**PA14_19430, Putative acyl-CoA thiolase, Pseudomonas aeruginosa**

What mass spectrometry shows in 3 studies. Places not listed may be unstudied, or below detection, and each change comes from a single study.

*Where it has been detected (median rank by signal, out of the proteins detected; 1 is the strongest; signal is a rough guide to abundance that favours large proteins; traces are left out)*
cultured cells  rank 2100 of 3300 (2 studies, 1300 to 3000)

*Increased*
Pseudomonas aeruginosa UCBPP-PA14 cells in MOPS minimal medium; nutrient-replete growth vs 48 h nitrogen starvation: 1.9-fold (n=4)
Pseudomonas aeruginosa PA14 liquid cultures; 6 h vs 1 h of growth: 2-fold (n=4)
Pseudomonas aeruginosa PA14 liquid cultures; 10 h vs 1 h of growth: 2-fold (n=4)